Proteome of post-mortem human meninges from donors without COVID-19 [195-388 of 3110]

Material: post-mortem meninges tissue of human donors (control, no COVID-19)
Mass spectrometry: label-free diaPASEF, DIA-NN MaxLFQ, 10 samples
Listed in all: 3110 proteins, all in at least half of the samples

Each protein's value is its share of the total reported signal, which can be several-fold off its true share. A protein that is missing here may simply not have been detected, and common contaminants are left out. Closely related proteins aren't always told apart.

Gene name,Accession,Protein,Amount (%),Found in
C8G,P07360,Complement component C8 gamma chain,0.065,9/10
IGKV2-28/IGKV2-40/IGKV2-29/…,A0A075B6P5,Immunoglobulin kappa variable 2-28,0.064,10/10
AHNAK,Q09666,Neuroblast differentiation-associated protein AHNAK,0.062,10/10
H2AZ1/H2AZ2,P0C0S5,Histone H2A.Z,0.062,10/10
HAPLN1,P10915,Hyaluronan and proteoglycan link protein 1,0.061,9/10
C5,P01031,Complement C5,0.061,10/10
COL10A1,Q03692,Collagen alpha-1(X) chain,0.061,9/10
ALDOA,P04075,Fructose-bisphosphate aldolase A,0.061,10/10
CLTC,Q00610,Clathrin heavy chain 1,0.061,10/10
TTR,P02766,Transthyretin,0.061,10/10
SOD2,P04179,"Superoxide dismutase [Mn], mitochondrial",0.061,10/10
HLA-DRB1,P01911,"HLA class II histocompatibility antigen, DRB1 beta chain",0.061,8/10
PDIA3,P30101,Protein disulfide-isomerase A3,0.06,10/10
GFAP,P14136,Glial fibrillary acidic protein,0.06,9/10
PLA2G2A,P14555,"Phospholipase A2, membrane associated",0.059,8/10
IGHV3-7,P01780,Immunoglobulin heavy variable 3-7,0.059,10/10
CNN1,P51911,Calponin-1,0.058,10/10
UBE2V1/UBE2V2,Q13404,Ubiquitin-conjugating enzyme E2 variant 1,0.058,10/10
CDH1,P12830,Cadherin-1,0.058,10/10
CLIC1,O00299,Chloride intracellular channel protein 1,0.058,10/10
CKB,P12277,Creatine kinase B-type,0.058,10/10
SPP2,Q13103,Secreted phosphoprotein 24,0.058,9/10
GSTO1,P78417,Glutathione S-transferase omega-1,0.057,10/10
VCP,P55072,Transitional endoplasmic reticulum ATPase,0.057,10/10
SHROOM3,Q8TF72,Protein Shroom3,0.057,9/10
RPL6,Q02878,Large ribosomal subunit protein eL6,0.057,10/10
UCHL1,P09936,Ubiquitin carboxyl-terminal hydrolase isozyme L1,0.056,10/10
AOC3,Q16853,Amine oxidase [copper-containing] 3,0.056,10/10
F9,P00740,Coagulation factor IX,0.056,9/10
ANXA4,P09525,Annexin A4,0.056,10/10
FABP4,P15090,"Fatty acid-binding protein, adipocyte",0.056,10/10
CTSD,P07339,Cathepsin D,0.056,10/10
GLO1,Q04760,Lactoylglutathione lyase,0.055,10/10
RPS9,P46781,Small ribosomal subunit protein uS4,0.055,10/10
SLC2A1,P11166,"Solute carrier family 2, facilitated glucose transporter member 1",0.055,10/10
IGKV4-1,P06312,Immunoglobulin kappa variable 4-1,0.054,9/10
S100B,P04271,Protein S100-B,0.053,10/10
GANAB,Q14697,Neutral alpha-glucosidase AB,0.053,10/10
AK1,P00568,Adenylate kinase isoenzyme 1,0.053,10/10
TAGLN,Q01995,Transgelin,0.053,10/10
FLNB,O75369,Filamin-B,0.053,10/10
RPL7,P18124,Large ribosomal subunit protein uL30,0.053,10/10
CFH,P08603,Complement factor H,0.052,10/10
EEF1A1/EEF1A1P5,P68104,Elongation factor 1-alpha 1,0.052,10/10
AHCY,P23526,Adenosylhomocysteinase,0.051,10/10
FABP5,Q01469,Fatty acid-binding protein 5,0.051,10/10
HNRNPA2B1,P22626,Heterogeneous nuclear ribonucleoproteins A2/B1,0.051,10/10
ZSWIM9,Q86XI8,Uncharacterized protein ZSWIM9,0.051,9/10
ACTN1,P12814,Alpha-actinin-1,0.051,10/10
MDH1,P40925,"Malate dehydrogenase, cytoplasmic",0.05,10/10
RPL8,P62917,Large ribosomal subunit protein uL2,0.05,10/10
ANXA7,P20073,Annexin A7,0.05,10/10
IGHV2-70D,A0A0C4DH43,Immunoglobulin heavy variable 2-70D,0.05,8/10
APOB,P04114,Apolipoprotein B-100,0.05,10/10
CAPN1,P07384,Calpain-1 catalytic subunit,0.049,10/10
CHAD,O15335,Chondroadherin,0.049,9/10
DLST,P36957,"Dihydrolipoyllysine-residue succinyltransferase component of 2-oxoglutarate dehydrogenase complex, mitochondrial",0.049,10/10
HSPA1L,P34931,Heat shock 70 kDa protein 1-like,0.048,10/10
ALAD,P13716,Delta-aminolevulinic acid dehydratase,0.048,10/10
RPS4X,P62701,"Small ribosomal subunit protein eS4, X isoform",0.048,10/10
MYO1C,O00159,Unconventional myosin-Ic,0.047,10/10
ITIH2,P19823,Inter-alpha-trypsin inhibitor heavy chain H2,0.047,10/10
HSPA1A/HSPA1B,P0DMV8,Heat shock 70 kDa protein 1A,0.047,10/10
MYH11,P35749,Myosin-11,0.047,10/10
APOA4,P06727,Apolipoprotein A-IV,0.046,10/10
C1QC,P02747,Complement C1q subcomponent subunit C,0.046,10/10
ACP1,P24666,Low molecular weight phosphotyrosine protein phosphatase,0.046,10/10
PRDX3,P30048,"Thioredoxin-dependent peroxide reductase, mitochondrial",0.046,10/10
CSTB,P04080,Cystatin-B,0.045,10/10
ECM2,O94769,Extracellular matrix protein 2,0.045,10/10
SPTB,P11277,"Spectrin beta chain, erythrocytic",0.045,10/10
CFL1,P23528,Cofilin-1,0.045,10/10
IQGAP1,P46940,Ras GTPase-activating-like protein IQGAP1,0.045,10/10
ALDH2,P05091,"Aldehyde dehydrogenase, mitochondrial",0.045,10/10
GPI,P06744,Glucose-6-phosphate isomerase,0.045,10/10
WDR1,O75083,WD repeat-containing protein 1,0.045,10/10
A1BG,P04217,Alpha-1B-glycoprotein,0.044,10/10
GC,P02774,Vitamin D-binding protein,0.044,10/10
C1QTNF5,Q9BXJ0,Complement C1q tumor necrosis factor-related protein 5,0.044,10/10
H2BC12/H2BC12L/H2BC4,O60814,Histone H2B type 1-K,0.044,10/10
SERPINF1,P36955,Pigment epithelium-derived factor,0.044,10/10
TNC,P24821,Tenascin,0.044,10/10
WNT6,Q9Y6F9,Protein Wnt-6,0.044,10/10
AP2S1,P53680,AP-2 complex subunit sigma,0.043,10/10
KCTD12,Q96CX2,BTB/POZ domain-containing protein KCTD12,0.043,10/10
IGHV1OR15-1_HUMAN,A0A075B7D0,Immunoglobulin heavy variable 1/OR15-1 (non-functional),0.043,6/10
C8B,P07358,Complement component C8 beta chain,0.043,10/10
PSMA4,P25789,Proteasome subunit alpha type-4,0.043,10/10
ARF3/ARF1,P61204,ADP-ribosylation factor 3,0.043,10/10
PABPC1,P11940,Polyadenylate-binding protein 1,0.043,10/10
AP2M1,Q96CW1,AP-2 complex subunit mu,0.043,10/10
MFAP4,P55083,Microfibril-associated glycoprotein 4,0.043,10/10
ARPC3,O15145,Actin-related protein 2/3 complex subunit 3,0.043,10/10
ARPC4,P59998,Actin-related protein 2/3 complex subunit 4,0.042,10/10
PFN1,P07737,Profilin-1,0.042,10/10
CTSG,P08311,Cathepsin G,0.042,10/10
SRSF3,P84103,Serine/arginine-rich splicing factor 3,0.042,10/10
TUBA4A,P68366,Tubulin alpha-4A chain,0.042,10/10
HSP90AA1,P07900,Heat shock protein HSP 90-alpha,0.042,10/10
IGLV7-46/IGLV7-43,A0A075B6I9,Immunoglobulin lambda variable 7-46,0.042,9/10
BLVRB,P30043,Flavin reductase (NADPH),0.041,10/10
GPX3,P22352,Glutathione peroxidase 3,0.041,10/10
C4BPA,P04003,C4b-binding protein alpha chain,0.041,10/10
ABCB9,Q9NP78,ABC-type oligopeptide transporter ABCB9,0.04,9/10
EIF5A,P63241,Eukaryotic translation initiation factor 5A-1,0.04,10/10
LRG1,P02750,Leucine-rich alpha-2-glycoprotein,0.04,10/10
CAVIN1,Q6NZI2,Caveolae-associated protein 1,0.04,10/10
MIF,P14174,Macrophage migration inhibitory factor,0.04,10/10
ANK1,P16157,Ankyrin-1,0.039,10/10
TUBA3C/TUBA3D/TUBA3E/…,P0DPH7,Tubulin alpha-3C chain,0.039,10/10
LRP1,Q07954,Prolow-density lipoprotein receptor-related protein 1,0.039,10/10
CMPK1,P30085,UMP-CMP kinase,0.039,10/10
RAB35,Q15286,Ras-related protein Rab-35,0.039,10/10
TMEM109,Q9BVC6,Voltage-gated monoatomic cation channel TMEM109,0.039,10/10
PSME1,Q06323,Proteasome activator complex subunit 1,0.039,10/10
CLEC11A,Q9Y240,C-type lectin domain family 11 member A,0.039,9/10
CTHRC1,Q96CG8,Collagen triple helix repeat-containing protein 1,0.038,9/10
IGKV1-5,P01602,Immunoglobulin kappa variable 1-5,0.038,10/10
COX5A,P20674,"Cytochrome c oxidase subunit 5A, mitochondrial",0.038,10/10
TXN,P10599,Thioredoxin,0.038,10/10
YWHAZ,P63104,14-3-3 protein zeta/delta,0.038,10/10
TAGLN2,P37802,Transgelin-2,0.038,10/10
ORM1,P02763,Alpha-1-acid glycoprotein 1,0.038,10/10
TTN,Q8WZ42,Titin,0.038,10/10
CHST14,Q8NCH0,Carbohydrate sulfotransferase 14,0.037,9/10
DPYSL3,Q14195,Dihydropyrimidinase-related protein 3,0.037,10/10
TUBB,P07437,Tubulin beta chain,0.037,10/10
MGP,P08493,Matrix Gla protein,0.037,10/10
XRCC6,P12956,X-ray repair cross-complementing protein 6,0.037,10/10
PHGDH,O43175,D-3-phosphoglycerate dehydrogenase,0.036,10/10
CA3,P07451,Carbonic anhydrase 3,0.036,10/10
SFRP2,Q96HF1,Secreted frizzled-related protein 2,0.036,10/10
ATP5F1C,P36542,"ATP synthase F(1) complex subunit gamma, mitochondrial",0.036,10/10
RPL15,P61313,Large ribosomal subunit protein eL15,0.036,10/10
VAT1,Q99536,Synaptic vesicle membrane protein VAT-1 homolog,0.036,10/10
ATP5MF,P56134,"ATP synthase F(0) complex subunit f, mitochondrial",0.036,10/10
IGHG4,P01861,Immunoglobulin heavy constant gamma 4,0.036,9/10
SPTA1,P02549,"Spectrin alpha chain, erythrocytic 1",0.036,10/10
NCL,P19338,Nucleolin,0.035,10/10
TGM2,P21980,Protein-glutamine gamma-glutamyltransferase 2,0.035,10/10
AEBP1,Q8IUX7,Adipocyte enhancer-binding protein 1,0.035,10/10
RPN1,P04843,Dolichyl-diphosphooligosaccharide--protein glycosyltransferase subunit 1,0.035,10/10
CBR1,P16152,Carbonyl reductase [NADPH] 1,0.035,10/10
RPL35A,P18077,Large ribosomal subunit protein eL33,0.035,10/10
VWF,P04275,von Willebrand factor,0.035,10/10
DCXR,Q7Z4W1,L-xylulose reductase,0.035,10/10
RACK1,P63244,Small ribosomal subunit protein RACK1,0.034,10/10
RPL13,P26373,Large ribosomal subunit protein eL13,0.034,10/10
LAP3,P28838,Cytosol aminopeptidase,0.034,10/10
HINT1,P49773,Adenosine 5'-monophosphoramidase HINT1,0.034,10/10
ENPP6,Q6UWR7,Glycerophosphocholine cholinephosphodiesterase ENPP6,0.034,10/10
RPS15A,P62244,Small ribosomal subunit protein uS8,0.034,10/10
PNP,P00491,Purine nucleoside phosphorylase,0.034,10/10
C7,P10643,Complement component C7,0.034,10/10
CBR3,O75828,Carbonyl reductase [NADPH] 3,0.034,9/10
PGAM2/PGAM1,P15259,Phosphoglycerate mutase 2,0.034,10/10
SNRPD2,P62316,Small nuclear ribonucleoprotein Sm D2,0.034,10/10
YWHAG,P61981,14-3-3 protein gamma,0.034,10/10
VDAC2,P45880,Non-selective voltage-gated ion channel VDAC2,0.034,10/10
MAP1LC3A,Q9H492,Microtubule-associated protein 1 light chain 3 alpha,0.033,10/10
MYADM,Q96S97,Myeloid-associated differentiation marker,0.033,10/10
SLC44A2,Q8IWA5,Choline transporter-like protein 2,0.033,10/10
H1-1,Q02539,Histone H1.1,0.033,10/10
PARK7,Q99497,Parkinson disease protein 7,0.033,10/10
DDOST,P39656,Dolichyl-diphosphooligosaccharide--protein glycosyltransferase 48 kDa subunit,0.033,10/10
CCT5,P48643,T-complex protein 1 subunit epsilon,0.033,10/10
HSPA5,P11021,Endoplasmic reticulum chaperone BiP,0.033,10/10
TUBAL3/TUBA4A/TUBA8,A6NHL2,Tubulin alpha chain-like 3,0.033,10/10
NID2,Q14112,Nidogen-2,0.033,10/10
CALD1,Q05682,Caldesmon,0.033,10/10
PGM1,P36871,Phosphoglucomutase-1,0.033,10/10
TALDO1,P37837,Transaldolase,0.033,10/10
RPS18,P62269,Small ribosomal subunit protein uS13,0.032,10/10
COL26A1,Q96A83,Collagen alpha-1(XXVI) chain,0.032,6/10
CRYAB,P02511,Alpha-crystallin B chain,0.032,10/10
CD163,Q86VB7,Scavenger receptor cysteine-rich type 1 protein M130,0.032,10/10
RSPO3,Q9BXY4,R-spondin-3,0.032,8/10
HNRNPU,Q00839,Heterogeneous nuclear ribonucleoprotein U,0.032,10/10
SNX3,O60493,Sorting nexin-3,0.032,10/10
IGHV3-33,P01772,Immunoglobulin heavy variable 3-33,0.032,10/10
YWHAB,P31946,14-3-3 protein beta/alpha,0.032,10/10
CCT2,P78371,T-complex protein 1 subunit beta,0.032,10/10
RRAS,P10301,Ras-related protein R-Ras,0.032,10/10
CAVIN3,Q969G5,Caveolae-associated protein 3,0.031,10/10
ATP1A2,P50993,Sodium/potassium-transporting ATPase subunit alpha-2,0.031,10/10
DYNC1H1,Q14204,Cytoplasmic dynein 1 heavy chain 1,0.031,10/10
PSMB2,P49721,Proteasome subunit beta type-2,0.031,10/10
EEF2,P13639,Elongation factor 2,0.031,10/10
BPGM,P07738,Bisphosphoglycerate mutase,0.031,9/10
TUFM,P49411,"Elongation factor Tu, mitochondrial",0.031,10/10
ITIH4,Q14624,Inter-alpha-trypsin inhibitor heavy chain H4,0.031,10/10
PYGB,P11216,"Glycogen phosphorylase, brain form",0.031,10/10
PA2G4,Q9UQ80,Proliferation-associated protein 2G4,0.031,10/10
TCP1,P17987,T-complex protein 1 subunit alpha,0.03,10/10